Pathogen-related protein (LOC100805093) in Glycine max

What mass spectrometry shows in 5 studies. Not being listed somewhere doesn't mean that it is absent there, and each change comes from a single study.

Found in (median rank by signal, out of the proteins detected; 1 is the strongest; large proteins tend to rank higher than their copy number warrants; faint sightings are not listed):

  alternative protein food [rank 270 of 4300 (1 study)]
  seed [rank 360 of 3500 (1 study)]
  tempeh (microbial community with Glycine max) [rank 480 of 1100 (1 study)]
  leaf [rank 1100 of 4500 (2 studies, 550 to 1700)]
  miso (microbial community with Glycine max) [rank 740 of 1200 (1 study)]
  tofu [rank 800 of 1300 (1 study)]